Mus musculus Cox4i2 (Cytochrome c oxidase subunit 4 isoform 2, mitochondrial)

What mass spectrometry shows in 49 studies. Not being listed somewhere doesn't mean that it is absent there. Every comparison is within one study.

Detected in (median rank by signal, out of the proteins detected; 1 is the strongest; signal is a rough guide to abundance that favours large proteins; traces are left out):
* brain endothelial cells: #1300 of 4900 (4 studies, 660 to 2200)
* nucleus pulposus: #1300 of 4300 (1 study)
* cerebral microvessels: #1200 of 2300 (1 study)
* cardiac outflow tract: #2000 of 6200 (1 study)
* astrocytes: #2300 of 6200 (1 study)
* superior mesenteric artery: #1500 of 2400 (1 study)
* Purkinje cells: #1600 of 2600 (1 study)
* neural retina: #2500 of 6200 (2 studies, 2300 to 2700)
* splenic red pulp macrophages: #2600 of 6400 (1 study)
* retina: #2400 of 4600 (8 studies, middle half 2100 to 2500)
* mesangial cells: #2200 of 3500 (1 study)
* lung neutrophils: #2300 of 3800 (1 study)
* glomeruli: #3700 of 9700 (1 study)
* thoracic aorta: #3800 of 7900 (1 study)
* glomerulus: #4100 of 7400 (2 studies, 3100 to 5000)
* forebrain: #4200 of 7600 (1 study)
* heart: #3700 of 5700 (4 studies, 1400 to 4100)
* posterior presomitic mesoderm: #4300 of 7400 (1 study)
* lung: #4600 of 8200 (6 studies, 2300 to 6500)
* MH22a cells: #4100 of 6300 (1 study)
* striatum: #4400 of 6700 (2 studies, 3500 to 5300)
* anterior presomitic mesoderm: #4700 of 7500 (1 study)
* cerebellum: #4500 of 6900 (1 study)
* blood progenitor cells: #5000 of 8300 (1 study)
* cortex: #4600 of 6700 (1 study)
* kidney: #4700 of 6800 (1 study)
* spinal cord: #4800 of 6900 (1 study)
* kidney glomerulus: #5400 of 8800 (1 study)
* somites: #5200 of 7500 (1 study)
* brain: #5500 of 8300 (1 study)

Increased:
* FACS-sorted blood progenitor cells from mice | GATA-2 -77 enhancer mutant vs wild type | 2.5-fold (n=3)
* brain of C57BL/6J mice | 4 weeks vs 1 week of age | 1.6-fold (n=9)
* right ventricle of adult mice | high-fat diet, L-NAME and chronic hypoxia vs standard chow diet | 2.7-fold (n=4)
* right ventricle of adult mice | chronic hypoxia vs standard chow diet (normoxia) | 3.1-fold (n=4)
* synaptic membrane fraction from striatum of mice | glutamatergic neuron-specific Fbxo7 knockout vs wild type | 2.1-fold (n=3)

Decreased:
* membrane fraction of bone marrow cells from INR leukemic mice co-cultured with bone marrow endothelial cells | Compound 27 Elovl1 inhibitor (7 days) vs vehicle | 1.8-fold (n=3)
* mouse MH22a hepatoma cells | tirapazamine-resistant subline (kept in 5 µM tirapazamine) vs parental line | 2-fold (n=3)

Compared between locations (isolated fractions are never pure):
* Mus musculus | isolated brain endothelial cells vs full brain tissue | 22-fold higher (n=4)
* Mus musculus | dorsal spinal cord vs dorsal root ganglia | 6.2-fold higher (n=6)
* Mus musculus | mesangial cells vs endothelial cells | quantified only in mesangial (n=5)